ABC-type glycine betaine transport system substrate-binding domain-containing protein (PA5378) in Pseudomonas aeruginosa

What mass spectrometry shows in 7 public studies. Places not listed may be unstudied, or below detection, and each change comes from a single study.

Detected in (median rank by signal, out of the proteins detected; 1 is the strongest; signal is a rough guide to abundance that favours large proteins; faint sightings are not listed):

* cultured cells [rank 820 of 3500 (6 studies, 530 to 1700)]
* cultured cells (Pseudomonas aeruginosa with Pseudomonas phage WCHPA-P1) [rank 1400 of 3400 (1 study)]
* cultured cells (Pseudomonas aeruginosa with Pseudomonas phage phiKZ) [rank 1800 of 3300 (1 study)]

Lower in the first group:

* oxaborole-resistant mutant 5 vs wild type — Pseudomonas aeruginosa cultured in LB medium to early stationary phase — 2.3-fold (n=4)
* oxaborole-resistant mutant 7 vs wild type — Pseudomonas aeruginosa cultured in LB medium to early stationary phase — 2.5-fold (n=4)
* oxaborole-resistant mutant 10 vs wild type — Pseudomonas aeruginosa cultured in LB medium to early stationary phase — 3-fold (n=4)
* oxaborole-resistant mutant 11 vs wild type — Pseudomonas aeruginosa cultured in LB medium to early stationary phase — 3.3-fold (n=4)